## Haloferax volcanii proA, gamma-glutamyl phosphate reductase

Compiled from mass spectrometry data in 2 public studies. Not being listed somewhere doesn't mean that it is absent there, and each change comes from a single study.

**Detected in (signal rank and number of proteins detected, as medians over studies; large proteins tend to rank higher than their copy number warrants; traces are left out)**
• cultured cells; rank 190 of 2200 (1 study)

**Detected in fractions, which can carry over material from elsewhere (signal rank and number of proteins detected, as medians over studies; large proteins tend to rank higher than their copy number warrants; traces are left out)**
• cultured cells, soluble fraction; rank 420 of 2200 (1 study)
• cultured cells, membranes; rank 640 of 2200 (1 study)